# seh1, Nucleoporin seh1, Schizosaccharomyces pombe

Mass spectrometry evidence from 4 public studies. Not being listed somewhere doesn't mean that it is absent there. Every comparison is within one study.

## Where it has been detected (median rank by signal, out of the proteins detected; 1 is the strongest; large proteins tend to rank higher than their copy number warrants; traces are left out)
- cultured cells	rank 1100 of 3000 (2 studies, 1000 to 1200)

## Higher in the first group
- fission yeast p41-nmt1:slp1 cells grown in EMM | thiamine (5 h, slp1 repression) vs 0 h | 1.5x (n=4)
- fission yeast p41-nmt1:slp1 cells grown in EMM | thiamine (6 h, slp1 repression) vs 0 h | 1.5x (n=4)

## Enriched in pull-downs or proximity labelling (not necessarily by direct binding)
- anti-GFP pull-downs from fission yeast cells | Hap2-GFP pull-down vs untagged control | 40x (n=3)